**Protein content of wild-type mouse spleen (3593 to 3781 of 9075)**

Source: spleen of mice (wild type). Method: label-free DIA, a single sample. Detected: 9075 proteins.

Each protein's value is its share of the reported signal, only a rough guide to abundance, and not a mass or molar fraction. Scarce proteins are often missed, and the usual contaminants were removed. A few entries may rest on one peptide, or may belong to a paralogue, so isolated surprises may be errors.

Mrpl17: 24 ppm; Fads1: 24 ppm; Irf9: 24 ppm; Acot13: 24 ppm; Ramac: 24 ppm; Ap1g2: 24 ppm; Nemf: 24 ppm; Dcaf1: 24 ppm; Serpina3m: 24 ppm; Phkg1: 24 ppm; Chmp2a: 24 ppm; Dnase2: 24 ppm; Imp3: 24 ppm; Plekhf2: 24 ppm; Pigk: 24 ppm; Med14: 24 ppm; Slc25a17: 24 ppm; Ldb1: 24 ppm; Syt2: 24 ppm; Rps6ka1: 24 ppm.
Yy1: 24 ppm; Pggt1b: 24 ppm; Pik3r4: 24 ppm; Ppp1r10: 24 ppm; Cnot11: 24 ppm; Dok3: 24 ppm; Rufy1: 24 ppm; Fam162a: 24 ppm; Mtss1: 23 ppm; Lrrc25: 23 ppm; Ncald: 23 ppm; Pole4: 23 ppm; Nop9: 23 ppm; Kif23: 23 ppm; Plbd2: 23 ppm; Mrps16: 23 ppm; Inpp5b: 23 ppm; Tfb1m: 23 ppm; Utp3: 23 ppm; Med15: 23 ppm.
Mzt1: 23 ppm; Micall2: 23 ppm; Ifi205a: 23 ppm; Ipcef1: 23 ppm; Stx6: 23 ppm; Trim58: 23 ppm; Gpaa1: 23 ppm; Irf2bpl: 23 ppm; Pmvk: 23 ppm; Abcg3: 23 ppm; Plxnb2: 23 ppm; Ppt2: 23 ppm; C19orf25: 23 ppm; Mturn: 23 ppm; Kctd20: 23 ppm; Cdc26: 23 ppm; Trrap: 23 ppm; Reep4: 23 ppm; Clk3: 23 ppm; Vps52: 23 ppm.
Auh: 23 ppm; Dcakd: 23 ppm; Inhca: 23 ppm; Cryl1: 23 ppm; Scamp3: 23 ppm; Gsdmd: 23 ppm; Dohh: 23 ppm; Alg10b: 23 ppm; Slmap: 23 ppm; Mis18a: 23 ppm; Nherf2: 23 ppm; Pcyt2: 23 ppm; Arl14ep: 23 ppm; Stk39: 23 ppm; Pdf: 23 ppm; Mrpl15: 23 ppm; Haao: 23 ppm; Mlycd: 23 ppm; Bcl10: 23 ppm; Wdr6: 23 ppm.
Ddb2: 23 ppm; Fam177a1: 23 ppm; Golga7: 23 ppm; Sp1: 23 ppm; Aasdhppt: 23 ppm; Rgcc: 23 ppm; Xab2: 23 ppm; Cdc34: 23 ppm; Trim21: 23 ppm; Rpap1: 23 ppm; Gpsm3: 23 ppm; Rbm7: 23 ppm; Pls3: 23 ppm; Asl: 23 ppm; Arhgap25: 23 ppm; Gcdh: 23 ppm; Inpp1: 23 ppm; Mtmr3: 23 ppm; Ivns1abp: 23 ppm; Mmrn1: 23 ppm.
Tfeb: 23 ppm; Net1: 23 ppm; Pkig: 23 ppm; Ahcyl2: 23 ppm; Gpn1: 23 ppm; Chchd1: 23 ppm; Daxx: 23 ppm; Ncaph2: 23 ppm; Golph3l: 23 ppm; Mia3: 23 ppm; Atp6v0a1: 23 ppm; Tm9sf1: 23 ppm; Gstt2: 23 ppm; Akt1s1: 23 ppm; Heatr5b: 23 ppm; Wdr74: 23 ppm; Mtor: 23 ppm; Stx12: 23 ppm; Ostm1: 23 ppm; Tlr13: 23 ppm.
Abat: 23 ppm; Tmem165: 23 ppm; Scfd2: 23 ppm; Creld2: 23 ppm; Znf622: 23 ppm; Pdk2: 23 ppm; Rnf214: 23 ppm; Hook3: 23 ppm; Cdkn2aipnl: 23 ppm; Tmprss13: 23 ppm; Elp2: 23 ppm; Bcs1l: 22 ppm; Tbl3: 22 ppm; Ndufa1: 22 ppm; Tmed2: 22 ppm; Cep170: 22 ppm; Adgra2: 22 ppm; Habp4: 22 ppm; Gipc1: 22 ppm; Hvcn1: 22 ppm.
Uap1: 22 ppm; Myadm: 22 ppm; Adgre5: 22 ppm; Kctd10: 22 ppm; Ythdc2: 22 ppm; Akr1c13: 22 ppm; Mrpl23: 22 ppm; Stbd1: 22 ppm; Orc5: 22 ppm; Mocs2: 22 ppm; Eno3: 22 ppm; Usp8: 22 ppm; Capn5: 22 ppm; Naa30: 22 ppm; Myof: 22 ppm; Syvn1: 22 ppm; Ctdp1: 22 ppm; Myo18a: 22 ppm; Dlg2: 22 ppm; Mtus1: 22 ppm.
Mfn2: 22 ppm; Ctc1: 22 ppm; Dclk1: 22 ppm; Atp7b: 22 ppm; Rai14: 22 ppm; Slc4a2: 22 ppm; Aup1: 22 ppm; Cdc45: 22 ppm; Pwp1: 22 ppm; Plxdc1: 22 ppm; Dnaaf10: 22 ppm; Cog5: 22 ppm; Ccnh: 22 ppm; Top2b: 22 ppm; Rabif: 22 ppm; Sqor: 22 ppm; Utp18: 22 ppm; Rbms3: 22 ppm; Bsdc1: 22 ppm; Tmem87a: 22 ppm.
Dhodh: 22 ppm; Icam1: 22 ppm; C9orf78: 22 ppm; Gmnn: 22 ppm; Tmem38a: 22 ppm; Scarb1: 22 ppm; Mbd3: 22 ppm; Sdf2l1: 22 ppm; Slc25a24: 22 ppm.